== Enoyl reductase (ER) domain-containing protein (LOC100795575) in Glycine max ==

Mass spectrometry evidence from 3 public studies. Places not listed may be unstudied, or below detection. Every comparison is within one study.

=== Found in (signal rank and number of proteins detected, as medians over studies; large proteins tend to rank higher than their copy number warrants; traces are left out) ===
- leaf; #450 of 7200 (1 study)
- radicle; #940 of 3100 (1 study)
- root; #2100 of 5500 (1 study)